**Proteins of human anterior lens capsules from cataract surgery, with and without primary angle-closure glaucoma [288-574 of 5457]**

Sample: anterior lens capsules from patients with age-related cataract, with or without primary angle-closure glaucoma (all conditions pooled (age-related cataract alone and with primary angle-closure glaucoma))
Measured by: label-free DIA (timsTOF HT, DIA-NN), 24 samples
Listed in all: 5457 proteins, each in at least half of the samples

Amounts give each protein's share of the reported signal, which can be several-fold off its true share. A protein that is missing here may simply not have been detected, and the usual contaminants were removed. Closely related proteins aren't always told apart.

| Symbol | Protein name | Share (%) | Detected in |
| --- | --- | --- | --- |
| PCYT1A | Choline-phosphate cytidylyltransferase A | 0.043 | 24/24 |
| PLAA | Phospholipase A-2-activating protein | 0.043 | 24/24 |
| HNRNPK | Heterogeneous nuclear ribonucleoprotein K | 0.043 | 24/24 |
| RTN3 | Reticulon-3 | 0.043 | 24/24 |
| RPL6 | Large ribosomal subunit protein eL6 | 0.042 | 24/24 |
| RPL23A | Large ribosomal subunit protein uL23 | 0.042 | 24/24 |
| PAICS | Bifunctional phosphoribosylaminoimidazole carboxylase/phosphoribosylaminoimidazole succinocarboxamide synthetase | 0.042 | 24/24 |
| GLOD4 | Glyoxalase domain-containing protein 4 | 0.041 | 24/24 |
| HSPD1 | 60 kDa heat shock protein, mitochondrial | 0.041 | 24/24 |
| COL5A1 | Collagen alpha-1(V) chain | 0.041 | 24/24 |
| PYGB | Glycogen phosphorylase, brain form | 0.041 | 24/24 |
| TFPI2 | Tissue factor pathway inhibitor 2 | 0.041 | 24/24 |
| FGG | Fibrinogen gamma chain | 0.041 | 24/24 |
| SDHB | Succinate dehydrogenase [ubiquinone] iron-sulfur subunit, mitochondrial | 0.04 | 24/24 |
| HSPG2 | Basement membrane-specific heparan sulfate proteoglycan core protein | 0.04 | 24/24 |
| RPS14 | Small ribosomal subunit protein uS11 | 0.04 | 24/24 |
| GSTM5 | Glutathione S-transferase Mu 5 | 0.04 | 24/24 |
| RPS5 | Small ribosomal subunit protein uS7 | 0.04 | 24/24 |
| EEF2 | Elongation factor 2 | 0.04 | 24/24 |
| RPL10A | Large ribosomal subunit protein uL1 | 0.04 | 24/24 |
| DARS1 | Aspartate--tRNA ligase, cytoplasmic | 0.04 | 24/24 |
| GOLGA3 | Golgin subfamily A member 3 | 0.04 | 24/24 |
| YWHAB | 14-3-3 protein beta/alpha | 0.039 | 24/24 |
| CGNL1 | Cingulin-like protein 1 | 0.039 | 24/24 |
| HNRNPA3 | Heterogeneous nuclear ribonucleoprotein A3 | 0.039 | 24/24 |
| RPSA | Small ribosomal subunit protein uS2 | 0.039 | 24/24 |
| ASPH | Aspartyl/asparaginyl beta-hydroxylase | 0.039 | 24/24 |
| NCKAP1 | Nck-associated protein 1 | 0.039 | 24/24 |
| RAB6A | Ras-related protein Rab-6A | 0.038 | 24/24 |
| HNRNPU | Heterogeneous nuclear ribonucleoprotein U | 0.038 | 24/24 |
| TECR | Very-long-chain enoyl-CoA reductase | 0.038 | 24/24 |
| RAB1A | Ras-related protein Rab-1A | 0.038 | 24/24 |
| GANAB | Neutral alpha-glucosidase AB | 0.038 | 24/24 |
| PGM1 | Phosphoglucomutase-1 | 0.038 | 24/24 |
| MGP | Matrix Gla protein | 0.038 | 24/24 |
| RPS3A | Small ribosomal subunit protein eS1 | 0.038 | 24/24 |
| GPX3 | Glutathione peroxidase 3 | 0.038 | 24/24 |
| RPS9 | Small ribosomal subunit protein uS4 | 0.038 | 24/24 |
| HADHB | Trifunctional enzyme subunit beta, mitochondrial | 0.038 | 24/24 |
| ERLIN2 | Erlin-2 | 0.037 | 24/24 |
| FN3KRP | Ketosamine-3-kinase | 0.037 | 24/24 |
| PRPSAP2 | Phosphoribosyl pyrophosphate synthase-associated protein 2 | 0.037 | 24/24 |
| TPM4 | Tropomyosin alpha-4 chain | 0.037 | 24/24 |
| ADH5 | Alcohol dehydrogenase class-3 | 0.037 | 24/24 |
| ERLIN1 | Erlin-1 | 0.037 | 24/24 |
| APOA2 | Apolipoprotein A-II | 0.037 | 24/24 |
| PDIA6 | Protein disulfide-isomerase A6 | 0.037 | 24/24 |
| EPHX1 | Epoxide hydrolase 1 | 0.037 | 24/24 |
| ATP1B1 | Sodium/potassium-transporting ATPase subunit beta-1 | 0.037 | 24/24 |
| MDH2 | Malate dehydrogenase, mitochondrial | 0.037 | 24/24 |
| SLC25A4 | ADP/ATP translocase 1 | 0.036 | 24/24 |
| LYZ | Lysozyme C | 0.036 | 24/24 |
| EEF1D | Elongation factor 1-delta | 0.036 | 24/24 |
| HMGB1 | High mobility group protein B1 | 0.036 | 24/24 |
| RPLP0 | Large ribosomal subunit protein uL10 | 0.036 | 24/24 |
| CAP1 | Adenylyl cyclase-associated protein 1 | 0.036 | 24/24 |
| ACTN2 | Alpha-actinin-2 | 0.036 | 23/24 |
| MT-CO2 | Cytochrome c oxidase subunit 2 | 0.036 | 24/24 |
| IGHM | Immunoglobulin heavy constant mu | 0.036 | 24/24 |
| RAB5A | Ras-related protein Rab-5A | 0.036 | 24/24 |
| RPL27A | Large ribosomal subunit protein uL15 | 0.036 | 24/24 |
| ME1 | NADP-dependent malic enzyme | 0.036 | 24/24 |
| RPL7 | Large ribosomal subunit protein uL30 | 0.035 | 24/24 |
| TBCA | Tubulin-specific chaperone A | 0.035 | 24/24 |
| HNRNPM | Heterogeneous nuclear ribonucleoprotein M | 0.035 | 24/24 |
| AHCY | Adenosylhomocysteinase | 0.035 | 24/24 |
| APRT | Adenine phosphoribosyltransferase | 0.035 | 24/24 |
| HNRNPD | Heterogeneous nuclear ribonucleoprotein D0 | 0.035 | 24/24 |
| DYNC1H1 | Cytoplasmic dynein 1 heavy chain 1 | 0.035 | 24/24 |
| PFKL | ATP-dependent 6-phosphofructokinase, liver type | 0.035 | 24/24 |
| COMT | Catechol O-methyltransferase | 0.035 | 24/24 |
| ATP1B3 | Sodium/potassium-transporting ATPase subunit beta-3 | 0.035 | 24/24 |
| HADHA | Trifunctional enzyme subunit alpha, mitochondrial | 0.035 | 24/24 |
| LGI1 | Leucine-rich glioma-inactivated protein 1 | 0.035 | 24/24 |
| FBXO2 | F-box only protein 2 | 0.035 | 24/24 |
| NARS1 | Asparagine--tRNA ligase, cytoplasmic | 0.035 | 24/24 |
| YWHAQ | 14-3-3 protein theta | 0.035 | 24/24 |
| BLMH | Bleomycin hydrolase | 0.035 | 24/24 |
| MYH14 | Myosin-14 | 0.035 | 24/24 |
| BCL2L13 | Bcl-2-like protein 13 | 0.034 | 24/24 |
| BPGM | Bisphosphoglycerate mutase | 0.034 | 24/24 |
| PSMA7 | Proteasome subunit alpha type-7 | 0.034 | 24/24 |
| SFPQ | Splicing factor, proline- and glutamine-rich | 0.034 | 24/24 |
| FLOT2 | Flotillin-2 | 0.034 | 24/24 |
| GART | Trifunctional purine biosynthetic protein adenosine-3 | 0.034 | 24/24 |
| RPL35 | Large ribosomal subunit protein uL29 | 0.034 | 24/24 |
| BFSP2 | Phakinin | 0.034 | 24/24 |
| CMAS | N-acylneuraminate cytidylyltransferase | 0.034 | 24/24 |
| NUTF2 | Nuclear transport factor 2 | 0.034 | 24/24 |
| H1-0 | Histone H1.0 | 0.034 | 24/24 |
| RPL9 | Large ribosomal subunit protein uL6 | 0.034 | 24/24 |
| HNRNPF | Heterogeneous nuclear ribonucleoprotein F | 0.033 | 24/24 |
| PCYOX1 | Prenylcysteine oxidase 1 | 0.033 | 24/24 |
| CIAPIN1 | Anamorsin | 0.033 | 24/24 |
| PCNP | PEST proteolytic signal-containing nuclear protein | 0.033 | 24/24 |
| RPS13 | Small ribosomal subunit protein uS15 | 0.033 | 24/24 |
| DNAJA1 | DnaJ homolog subfamily A member 1 | 0.033 | 24/24 |
| COX5B | Cytochrome c oxidase subunit 5B, mitochondrial | 0.033 | 24/24 |
| NNT | NAD(P) transhydrogenase, mitochondrial | 0.033 | 24/24 |
| RACK1 | Small ribosomal subunit protein RACK1 | 0.033 | 24/24 |
| RPS7 | Small ribosomal subunit protein eS7 | 0.032 | 24/24 |
| NSFL1C | NSFL1 cofactor p47 | 0.032 | 24/24 |
| SPTB | Spectrin beta chain, erythrocytic | 0.032 | 24/24 |
| COX6C | Cytochrome c oxidase subunit 6C | 0.032 | 24/24 |
| RPL7A | Large ribosomal subunit protein eL8 | 0.032 | 24/24 |
| RPS15A | Small ribosomal subunit protein uS8 | 0.032 | 24/24 |
| MMAB | Corrinoid adenosyltransferase MMAB | 0.032 | 24/24 |
| ALDH3A2 | Aldehyde dehydrogenase family 3 member A2 | 0.032 | 24/24 |
| UBE2N | Ubiquitin-conjugating enzyme E2 N | 0.032 | 24/24 |
| IARS1 | Isoleucine--tRNA ligase, cytoplasmic | 0.032 | 24/24 |
| RPL11 | Large ribosomal subunit protein uL5 | 0.032 | 24/24 |
| CTSD | Cathepsin D | 0.031 | 24/24 |
| ATP5PD | ATP synthase peripheral stalk subunit d, mitochondrial | 0.031 | 24/24 |
| TBCB | Tubulin-folding cofactor B | 0.031 | 24/24 |
| CARS2 | Probable cysteine--tRNA ligase, mitochondrial | 0.031 | 24/24 |
| IQGAP1 | Ras GTPase-activating-like protein IQGAP1 | 0.031 | 24/24 |
| PSMA1 | Proteasome subunit alpha type-1 | 0.031 | 24/24 |
| COL1A1 | Collagen alpha-1(I) chain | 0.031 | 23/24 |
| XRCC5 | X-ray repair cross-complementing protein 5 | 0.031 | 24/24 |
| AGRN | Agrin | 0.031 | 24/24 |
| RPL19 | Large ribosomal subunit protein eL19 | 0.031 | 24/24 |
| SLC5A3 | Sodium/myo-inositol cotransporter | 0.031 | 24/24 |
| S100A11 | Protein S100-A11 | 0.031 | 24/24 |
| FKBP2 | Peptidyl-prolyl cis-trans isomerase FKBP2 | 0.031 | 24/24 |
| BDH2 | Dehydrogenase/reductase SDR family member 6 | 0.03 | 24/24 |
| CDC42 | Cell division control protein 42 homolog | 0.03 | 24/24 |
| RPL27 | Large ribosomal subunit protein eL27 | 0.03 | 24/24 |
| UBE2V1 | Ubiquitin-conjugating enzyme E2 variant 1 | 0.03 | 24/24 |
| HADH | Hydroxyacyl-coenzyme A dehydrogenase, mitochondrial | 0.03 | 24/24 |
| CFL2 | Cofilin-2 | 0.03 | 24/24 |
| UCHL1 | Ubiquitin carboxyl-terminal hydrolase isozyme L1 | 0.03 | 24/24 |
| UQCRC2 | Cytochrome b-c1 complex subunit 2, mitochondrial | 0.03 | 24/24 |
| SEC22B | Vesicle-trafficking protein SEC22b | 0.03 | 24/24 |
| TGFBI | Transforming growth factor-beta-induced protein ig-h3 | 0.03 | 24/24 |
| KRT8 | Keratin, type II cytoskeletal 8 | 0.03 | 24/24 |
| TCP1 | T-complex protein 1 subunit alpha | 0.03 | 24/24 |
| UBA1 | Ubiquitin-like modifier-activating enzyme 1 | 0.03 | 24/24 |
| AP2S1 | AP-2 complex subunit sigma | 0.03 | 24/24 |
| CAPNS1 | Calpain small subunit 1 | 0.029 | 24/24 |
| P4HB | Protein disulfide-isomerase | 0.029 | 24/24 |
| MYL12B/MYL12A | Myosin regulatory light chain 12B | 0.029 | 24/24 |
| MRPL27 | Large ribosomal subunit protein bL27m | 0.029 | 24/24 |
| CUTA | Protein CutA | 0.029 | 24/24 |
| ALDH3A1 | Aldehyde dehydrogenase, dimeric NADP-preferring | 0.029 | 24/24 |
| RPL22 | Large ribosomal subunit protein eL22 | 0.029 | 24/24 |
| ITIH3 | Inter-alpha-trypsin inhibitor heavy chain H3 | 0.029 | 21/24 |
| RAP1A | Ras-related protein Rap-1A | 0.029 | 24/24 |
| RNH1 | Ribonuclease inhibitor | 0.029 | 24/24 |
| NEK7 | Serine/threonine-protein kinase Nek7 | 0.029 | 24/24 |
| RAB7A | Ras-related protein Rab-7a | 0.028 | 24/24 |
| GDI1 | Rab GDP dissociation inhibitor alpha | 0.028 | 24/24 |
| TTC21B | Tetratricopeptide repeat protein 21B | 0.028 | 23/24 |
| EEF1B2 | Elongation factor 1-beta | 0.028 | 24/24 |
| PRPS1 | Ribose-phosphate pyrophosphokinase 1 | 0.028 | 24/24 |
| DDOST | Dolichyl-diphosphooligosaccharide--protein glycosyltransferase 48 kDa subunit | 0.028 | 24/24 |
| RPL23 | Large ribosomal subunit protein uL14 | 0.028 | 24/24 |
| ACAT1 | Acetyl-CoA acetyltransferase, mitochondrial | 0.028 | 24/24 |
| CALR | Calreticulin | 0.028 | 24/24 |
| EEF1G | Elongation factor 1-gamma | 0.028 | 24/24 |
| H2BC26 | Histone H2B type 3-B | 0.028 | 24/24 |
| FAM162A | Protein FAM162A | 0.028 | 24/24 |
| COX7A2 | Cytochrome c oxidase subunit 7A2, mitochondrial | 0.028 | 24/24 |
| HIBCH | 3-hydroxyisobutyryl-CoA hydrolase, mitochondrial | 0.028 | 24/24 |
| CSRP1 | Cysteine and glycine-rich protein 1 | 0.028 | 24/24 |
| RAB11B | Ras-related protein Rab-11B | 0.028 | 24/24 |
| RPL30 | Large ribosomal subunit protein eL30 | 0.028 | 24/24 |
| RPL14 | Large ribosomal subunit protein eL14 | 0.028 | 24/24 |
| ATP5MK | ATP synthase F(0) complex subunit k, mitochondrial | 0.028 | 24/24 |
| SEMA3B | Semaphorin-3B | 0.027 | 24/24 |
| DDX1 | ATP-dependent RNA helicase DDX1 | 0.027 | 24/24 |
| SNRPD3 | Small nuclear ribonucleoprotein Sm D3 | 0.027 | 24/24 |
| CHRDL1 | Chordin-like protein 1 | 0.027 | 24/24 |
| CAND1 | Cullin-associated NEDD8-dissociated protein 1 | 0.027 | 24/24 |
| SEC23A | Protein transport protein Sec23A | 0.027 | 24/24 |
| TUFM | Elongation factor Tu, mitochondrial | 0.027 | 24/24 |
| RNASEH2C | Ribonuclease H2 subunit C | 0.027 | 23/24 |
| PCBP2 | Poly(rC)-binding protein 2 | 0.027 | 24/24 |
| LMNB2 | Lamin-B2 | 0.027 | 24/24 |
| HNRNPH1 | Heterogeneous nuclear ribonucleoprotein H | 0.027 | 24/24 |
| RPS6 | Small ribosomal subunit protein eS6 | 0.027 | 24/24 |
| CS | Citrate synthase, mitochondrial | 0.027 | 24/24 |
| FDXR | NADPH:adrenodoxin oxidoreductase, mitochondrial | 0.027 | 24/24 |
| HAAO | 3-hydroxyanthranilate 3,4-dioxygenase | 0.027 | 24/24 |
| MGAT1 | Alpha-1,3-mannosyl-glycoprotein 2-beta-N-acetylglucosaminyltransferase | 0.027 | 24/24 |
| RPL3 | Large ribosomal subunit protein uL3 | 0.026 | 24/24 |
| RPS10 | Small ribosomal subunit protein eS10 | 0.026 | 24/24 |
| AQP1 | Aquaporin-1 | 0.026 | 24/24 |
| HNRNPDL | Heterogeneous nuclear ribonucleoprotein D-like | 0.026 | 24/24 |
| CLIC1 | Chloride intracellular channel protein 1 | 0.026 | 24/24 |
| ALDH7A1 | Alpha-aminoadipic semialdehyde dehydrogenase | 0.026 | 24/24 |
| MXRA7 | Matrix-remodeling-associated protein 7 | 0.026 | 24/24 |
| NONO | Non-POU domain-containing octamer-binding protein | 0.026 | 24/24 |
| SERPINA3 | Alpha-1-antichymotrypsin | 0.026 | 24/24 |
| PCMT1 | Protein-L-isoaspartate(D-aspartate) O-methyltransferase | 0.026 | 24/24 |
| GAL3ST3 | Galactose-3-O-sulfotransferase 3 | 0.026 | 24/24 |
| ST13 | Hsc70-interacting protein | 0.026 | 24/24 |
| BCAM | Basal cell adhesion molecule | 0.026 | 24/24 |
| PDCD6IP | Programmed cell death 6-interacting protein | 0.025 | 24/24 |
| TALDO1 | Transaldolase | 0.025 | 24/24 |
| CADM1 | Cell adhesion molecule 1 | 0.025 | 24/24 |
| RPS28 | Small ribosomal subunit protein eS28 | 0.025 | 24/24 |
| TMEM245 | Transmembrane protein 245 | 0.025 | 24/24 |
| CD9 | CD9 antigen | 0.025 | 24/24 |
| ILF3 | Interleukin enhancer-binding factor 3 | 0.025 | 24/24 |
| SERPINC1 | Antithrombin-III | 0.025 | 24/24 |
| PPP2R1A | Serine/threonine-protein phosphatase 2A 65 kDa regulatory subunit A alpha isoform | 0.025 | 24/24 |
| RPS8 | Small ribosomal subunit protein eS8 | 0.025 | 24/24 |
| CRIP2 | Cysteine-rich protein 2 | 0.025 | 24/24 |
| MYL9 | Myosin regulatory light polypeptide 9 | 0.025 | 24/24 |
| MFGE8 | Lactadherin | 0.025 | 24/24 |
| TMED10 | Transmembrane emp24 domain-containing protein 10 | 0.025 | 24/24 |
| CRYGC | Gamma-crystallin C | 0.025 | 24/24 |
| RPL18 | Large ribosomal subunit protein eL18 | 0.025 | 24/24 |
| CCAR1 | Cell division cycle and apoptosis regulator protein 1 | 0.025 | 24/24 |
| HNRNPL | Heterogeneous nuclear ribonucleoprotein L | 0.024 | 24/24 |
| NAXE | NAD(P)H-hydrate epimerase | 0.024 | 24/24 |
| HINT1 | Adenosine 5'-monophosphoramidase HINT1 | 0.024 | 24/24 |
| CRYL1 | Lambda-crystallin homolog | 0.024 | 24/24 |
| RPL26 | Large ribosomal subunit protein uL24 | 0.024 | 24/24 |
| NDUFA9 | NADH dehydrogenase [ubiquinone] 1 alpha subcomplex subunit 9, mitochondrial | 0.024 | 24/24 |
| CHADL | Chondroadherin-like protein | 0.024 | 24/24 |
| NDUFV1 | NADH dehydrogenase [ubiquinone] flavoprotein 1, mitochondrial | 0.024 | 24/24 |
| PDE1C | Dual specificity calcium/calmodulin-dependent 3',5'-cyclic nucleotide phosphodiesterase 1C | 0.024 | 24/24 |
| ATP5F1D | ATP synthase F(1) complex subunit delta, mitochondrial | 0.024 | 24/24 |
| ALDH2 | Aldehyde dehydrogenase, mitochondrial | 0.024 | 24/24 |
| MGST3 | Glutathione S-transferase 3, mitochondrial | 0.024 | 24/24 |
| RPL8 | Large ribosomal subunit protein uL2 | 0.024 | 24/24 |
| UQCRFS1 | Cytochrome b-c1 complex subunit Rieske, mitochondrial | 0.024 | 24/24 |
| CTNNA1 | Catenin alpha-1 | 0.024 | 24/24 |
| ATP5F1E/ATP5F1EP2 | ATP synthase F(1) complex subunit epsilon, mitochondrial | 0.024 | 24/24 |
| SBDS | Ribosome maturation protein SBDS | 0.024 | 24/24 |
| EIF5 | Eukaryotic translation initiation factor 5 | 0.024 | 24/24 |
| SAR1A | Small COPII coat GTPase SAR1A | 0.024 | 24/24 |
| RBP3 | Retinol-binding protein 3 | 0.024 | 24/24 |
| STX4 | Syntaxin-4 | 0.023 | 24/24 |
| SPTAN1 | Spectrin alpha chain, non-erythrocytic 1 | 0.023 | 24/24 |
| MYO1C | Unconventional myosin-Ic | 0.023 | 24/24 |
| MT-ATP6 | ATP synthase F(0) complex subunit a | 0.023 | 24/24 |
| ACADM | Medium-chain specific acyl-CoA dehydrogenase, mitochondrial | 0.023 | 24/24 |
| SMARCC2 | SWI/SNF complex subunit SMARCC2 | 0.023 | 24/24 |
| CAPZA1 | F-actin-capping protein subunit alpha-1 | 0.023 | 24/24 |
| CCT6A | T-complex protein 1 subunit zeta | 0.023 | 24/24 |
| DNPEP | Aspartyl aminopeptidase | 0.023 | 24/24 |
| SLC25A11 | Mitochondrial 2-oxoglutarate/malate carrier protein | 0.023 | 24/24 |
| SRSF3 | Serine/arginine-rich splicing factor 3 | 0.023 | 24/24 |
| DHRS1 | Dehydrogenase/reductase SDR family member 1 | 0.023 | 24/24 |
| KMO | Kynurenine 3-monooxygenase | 0.023 | 24/24 |
| PSMA6 | Proteasome subunit alpha type-6 | 0.023 | 24/24 |
| PSMB5 | Proteasome subunit beta type-5 | 0.023 | 24/24 |
| NDUFS1 | NADH-ubiquinone oxidoreductase 75 kDa subunit, mitochondrial | 0.023 | 24/24 |
| MEST | Mesoderm-specific transcript homolog protein | 0.023 | 24/24 |
| LMCD1 | LIM and cysteine-rich domains protein 1 | 0.023 | 24/24 |
| CAPZB | F-actin-capping protein subunit beta | 0.023 | 24/24 |
| PPA2 | Inorganic pyrophosphatase 2, mitochondrial | 0.023 | 24/24 |
| ABCB6 | ATP-binding cassette sub-family B member 6 | 0.023 | 23/24 |
| CCT4 | T-complex protein 1 subunit delta | 0.023 | 24/24 |
| ENPP6 | Glycerophosphocholine cholinephosphodiesterase ENPP6 | 0.023 | 24/24 |
| TMED7 | Transmembrane emp24 domain-containing protein 7 | 0.023 | 24/24 |
| CAPN2 | Calpain-2 catalytic subunit | 0.023 | 24/24 |
| RUVBL2 | RuvB-like 2 | 0.023 | 24/24 |
| PURA | Transcriptional activator protein Pur-alpha | 0.023 | 24/24 |
| DCXR | L-xylulose reductase | 0.023 | 24/24 |
| G6PD | Glucose-6-phosphate 1-dehydrogenase | 0.023 | 24/24 |
| PALS2 | Protein PALS2 | 0.022 | 24/24 |
| MT-CO1 | Cytochrome c oxidase subunit 1 | 0.022 | 24/24 |
| CCT8 | T-complex protein 1 subunit theta | 0.022 | 24/24 |
| ATP2A2 | Sarcoplasmic/endoplasmic reticulum calcium ATPase 2 | 0.022 | 24/24 |
| REEP5 | Receptor expression-enhancing protein 5 | 0.022 | 24/24 |
| GOT2 | Aspartate aminotransferase, mitochondrial | 0.022 | 24/24 |
| PSMA4 | Proteasome subunit alpha type-4 | 0.022 | 24/24 |
| SPART | Spartin | 0.022 | 24/24 |
| CISD1 | CDGSH iron-sulfur domain-containing protein 1 | 0.022 | 24/24 |
| NPEPPS | Puromycin-sensitive aminopeptidase | 0.022 | 24/24 |
| CAPG | Macrophage-capping protein | 0.022 | 24/24 |
| DDAH2 | Putative hydrolase DDAH2 | 0.022 | 24/24 |
| RBMX | RNA-binding motif protein, X chromosome | 0.022 | 24/24 |
| NDUFS3 | NADH dehydrogenase [ubiquinone] iron-sulfur protein 3, mitochondrial | 0.022 | 24/24 |
| STIP1 | Stress-induced-phosphoprotein 1 | 0.022 | 24/24 |
| RPS2 | Small ribosomal subunit protein uS5 | 0.022 | 24/24 |
| SLC2A3 | Solute carrier family 2, facilitated glucose transporter member 3 | 0.022 | 24/24 |
| HDGF | Hepatoma-derived growth factor | 0.022 | 24/24 |
| FKBP1A | Peptidyl-prolyl cis-trans isomerase FKBP1A | 0.022 | 24/24 |
| C4A | Complement C4-A | 0.022 | 24/24 |
| ELP6 | Elongator complex protein 6 | 0.022 | 24/24 |
| SLC25A1 | Tricarboxylate transport protein, mitochondrial | 0.022 | 24/24 |
| RPL10 | Large ribosomal subunit protein uL16 | 0.022 | 24/24 |
| SPR | Sepiapterin reductase | 0.022 | 24/24 |